## LOC100807501 (Alpha-1 4 glucan phosphorylase) in Glycine max

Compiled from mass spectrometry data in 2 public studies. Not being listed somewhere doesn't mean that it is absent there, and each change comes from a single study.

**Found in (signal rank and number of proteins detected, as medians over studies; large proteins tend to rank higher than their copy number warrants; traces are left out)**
- tofu: rank 320 of 1300 (1 study)
- seed: rank 670 of 3500 (1 study)
- miso (microbial community with Glycine max): rank 440 of 1200 (1 study)